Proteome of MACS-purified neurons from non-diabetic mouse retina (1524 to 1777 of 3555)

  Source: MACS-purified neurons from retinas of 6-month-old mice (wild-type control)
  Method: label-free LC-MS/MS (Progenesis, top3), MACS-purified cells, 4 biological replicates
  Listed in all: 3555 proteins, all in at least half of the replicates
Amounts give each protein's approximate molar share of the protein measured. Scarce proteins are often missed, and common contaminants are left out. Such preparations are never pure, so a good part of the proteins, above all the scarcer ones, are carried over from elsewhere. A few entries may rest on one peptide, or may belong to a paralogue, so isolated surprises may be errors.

  H2-KE6 — 30 ppm
  AHSA1 — 30 ppm
  PGAM5 — 30 ppm
  AMPD2 — 30 ppm
  BRSK2 — 30 ppm, detected in 3 of 4
  RANBP3 – Ranbp3 — 30 ppm
  tmem209 – Transmembrane protein from Pseudolycoriella hygida — 30 ppm
  COX20 — 30 ppm
  CHORDC1 – Chordc1 — 30 ppm
  SART3 — 30 ppm
  BPHL — 30 ppm
  MAP1LC3B — 30 ppm
  PDHX — 30 ppm
  PRPF4B — 30 ppm
  EBPL — 30 ppm
  PRAF2 — 30 ppm
  TTYH1 — 30 ppm
  ROGDI – Rogdi — 30 ppm
  SEC23IP — 30 ppm
  GDE1 — 30 ppm
  PRUNE – Prune — 30 ppm
  WDR48 — 30 ppm
  CYB5A — 30 ppm
  IARS — 29 ppm
  TMEM38A — 29 ppm
  NLRP4A — 29 ppm
  HMGB3 — 29 ppm
  COX6B1 — 29 ppm
  CYGB — 29 ppm
  SEC13 — 29 ppm
  FAM210A – Family with sequence similarity 210 member A from Pelodiscus sinensis — 29 ppm
  PDE12 — 29 ppm
  EPS8 — 29 ppm
  TRAPPC13 – Trappc13 — 29 ppm
  ARFGAP1 – Arfgap1 — 29 ppm
  U2SURP – U2surp — 29 ppm
  SMIM20 — 29 ppm
  NIT2 — 29 ppm
  YAP1 — 29 ppm
  NEDD4 — 29 ppm
  CLPB — 29 ppm
  ARL6IP1 — 29 ppm
  GRAP2 — 29 ppm
  ATP5J — 29 ppm
  EPN2 — 29 ppm
  NPL — 29 ppm
  PET100 — 29 ppm
  KIF5C — 29 ppm
  TRAPPC8 – Trappc8 — 29 ppm
  LACE1 — 29 ppm
  EMB — 29 ppm
  SMARCA5 – Smarca5 — 29 ppm
  ARXES2 – Arxes2 — 28 ppm
  CD59A — 28 ppm
  SRM — 28 ppm
  RPS20 — 28 ppm
  NHLRC2 – Nhlrc2 — 28 ppm
  SNRPD3 – Snrpd3 — 28 ppm
  CBR4 — 28 ppm
  ERGIC3 – Ergic3 — 28 ppm
  ESRRB – Esrrb — 28 ppm
  GABRB2 – Gabrb2 — 28 ppm
  NUDCD3 – Nudcd3 — 28 ppm
  EPN1 — 28 ppm
  DYNLT3 – Dynlt3 — 28 ppm
  CTNNA2 – Ctnna2 — 28 ppm
  PAFAH1B2 – Pafah1b2 — 28 ppm
  ARF6 — 28 ppm
  HENMT1 – Henmt1 — 28 ppm
  PMPCA – Pmpca — 28 ppm
  C2CD5 — 28 ppm
  GPD2 — 28 ppm
  RCE1 — 28 ppm
  ELOVL4 – Elovl4 — 28 ppm
  CUL2 — 28 ppm
  JAM3 — 28 ppm
  AP3S1 — 27 ppm
  UBE2K — 27 ppm
  TMEM63B — 27 ppm
  MEMO1 — 27 ppm
  ZFP40 — 27 ppm
  GTF2I — 27 ppm
  PCX — 27 ppm
  MAP2K6 — 27 ppm
  GALNT7 – Galnt7 — 27 ppm
  MUT — 27 ppm
  GRIA4 — 27 ppm
  RPS10 — 27 ppm
  FAM3C — 27 ppm
  GBP7 — 27 ppm
  SLC8A3 — 27 ppm
  FAAH — 27 ppm
  TUB — 27 ppm
  GGCT — 27 ppm
  1700019L03RIK — 27 ppm
  L2HGDH – L2hgdh — 27 ppm
  ADPRH – Adprh — 27 ppm
  NELFB – Nelfb — 27 ppm
  FN3K — 27 ppm
  PEX5L — 27 ppm
  LRBA — 27 ppm
  SCFD1 — 27 ppm
  NUP107 — 27 ppm
  E030010N08RIK — 27 ppm
  RGS6 — 27 ppm
  MOB4 — 27 ppm
  EIF5A — 27 ppm
  MPP4 — 27 ppm
  RAB8A — 26 ppm
  TMLHE – Tmlhe — 26 ppm
  TNKS2 — 26 ppm
  TOMM7 — 26 ppm
  EML3 — 26 ppm
  HAUS4 — 26 ppm
  MGLL — 26 ppm
  REXO2 — 26 ppm
  CARS — 26 ppm
  PLAA — 26 ppm
  PSMB6 — 26 ppm
  USF1 — 26 ppm
  SPCS2 — 26 ppm
  IER3IP1 — 26 ppm
  DHRS4 — 26 ppm
  GABBR1 – Gabbr1 — 26 ppm
  NUP205 — 26 ppm
  DCUN1D1 — 26 ppm
  ACP1 — 26 ppm
  CYP3A13 — 26 ppm
  NAA15 — 26 ppm
  AGO1 — 26 ppm
  PPM1H — 26 ppm
  NHP2L1 — 25 ppm
  CSNK2B — 25 ppm
  ATP6V1G1 — 25 ppm
  RANGAP1 – Rangap1 — 25 ppm
  CAPN2 — 25 ppm
  CLPP — 25 ppm
  PMPCB – Pmpcb — 25 ppm
  RYR2 — 25 ppm
  PCNA — 25 ppm
  MYDGF – Mydgf — 25 ppm
  ADGRL2 – Adgrl2 — 25 ppm
  PPP6R3 — 24 ppm
  CD44 — 24 ppm
  STRAP – Strap — 24 ppm
  KDSR — 24 ppm
  PURB — 24 ppm
  POLD1 — 24 ppm
  AP1S2 — 24 ppm
  VRK3 — 24 ppm
  TBC1D24 — 24 ppm
  COX7A1 — 24 ppm
  NCAM1 — 24 ppm
  SYN2 — 24 ppm
  OSBP — 24 ppm
  ADAMTSL1 – Adamtsl1 — 24 ppm
  RER1 — 24 ppm
  HSPA2 — 24 ppm
  ATP12A — 24 ppm
  PRPF31 — 24 ppm
  LAMTOR3 – Lamtor3 — 24 ppm
  PTDSS2 – Ptdss2 — 24 ppm
  PRKAR2B – Prkar2b — 24 ppm
  FANCA – Fanca — 24 ppm
  DDX42 — 24 ppm
  LZTFL1 – Lztfl1 — 24 ppm
  STIM1 — 24 ppm
  HS2ST1 — 23 ppm
  SNCB — 23 ppm
  SLC6A17 — 23 ppm
  SEL1L — 23 ppm
  VAT1 — 23 ppm
  COPG1 — 23 ppm
  GTPBP4 – Gtpbp4 — 23 ppm
  ITSN1 — 23 ppm
  DIABLO – Diablo — 23 ppm
  PTK6 — 23 ppm
  STT3A — 23 ppm
  POLG2 — 23 ppm
  HINT1 — 23 ppm
  RAB27B — 23 ppm
  DYNC1LI2 — 23 ppm
  COPG2 — 23 ppm
  BCKDK – Bckdk — 23 ppm
  FECH — 23 ppm
  KIF5B — 23 ppm
  SRP72 — 23 ppm
  CSN1S1 — 23 ppm
  POLD3 — 23 ppm, detected in 3 of 4
  GTPBP1 – Gtpbp1 — 23 ppm
  BCL2L13 — 23 ppm
  RPL34 — 23 ppm
  EXTL2 — 23 ppm
  THEM4 — 23 ppm
  GSS — 23 ppm
  PTRH2 — 23 ppm
  ATPAF1 – Atpaf1 — 23 ppm
  YKT6 — 23 ppm
  TTC19 — 23 ppm
  COPS7B — 22 ppm
  NQO2 — 22 ppm
  ERO1L — 22 ppm
  MAPRE2 – Mapre2 — 22 ppm
  CBX1 — 22 ppm
  EMC8 — 22 ppm
  CRX — 22 ppm
  ACY1 — 22 ppm
  MYEF2 — 22 ppm
  SNRNP40 – Snrnp40 — 22 ppm
  RANBP1 – Ranbp1 — 22 ppm
  CNOT1 — 22 ppm
  TRAPPC10 – Trappc10 — 22 ppm
  ANTXRL – Antxrl — 22 ppm
  THNSL2 – Thnsl2 — 22 ppm
  CAMK1D — 22 ppm
  CFL2 — 22 ppm
  MTMR7 — 22 ppm, detected in 3 of 4
  IKBKAP – Ikbkap — 22 ppm
  COX4I2 — 22 ppm
  SEPT4 — 22 ppm
  2210016F16RIK — 22 ppm
  PITPNC1 – Pitpnc1 — 22 ppm
  DBN1 — 22 ppm
  PMM1 — 22 ppm
  PODXL – Podxl — 22 ppm
  TBRG4 — 22 ppm
  THYN1 — 22 ppm
  PTPN23 — 22 ppm
  SLC25A35 — 22 ppm
  RPL28 — 22 ppm
  ALB — 22 ppm
  NIPSNAP3B – Nipsnap3b — 22 ppm
  EIF3H — 22 ppm
  LCLAT1 – Lclat1 — 22 ppm
  TMEM87A — 22 ppm, detected in 3 of 4
  SRPRB – Srprb — 21 ppm
  YIPF5 — 21 ppm
  CSTF3 — 21 ppm
  ARGLU1 – Arglu1 — 21 ppm
  SUPT16 — 21 ppm
  XPNPEP1 – Xpnpep1 — 21 ppm
  GNG3 — 21 ppm
  GSTT2 — 21 ppm
  BRI3BP — 21 ppm
  TMEM14C — 21 ppm
  PGP — 21 ppm
  ECSIT – Ecsit — 21 ppm
  SMEK1 — 21 ppm
  UCHL3 — 21 ppm
  SLC25A20 — 21 ppm
  HMGCS1 – Hmgcs1 — 21 ppm
  HMOX2 — 21 ppm
  ACBD3 — 21 ppm
  PPP3R1 — 21 ppm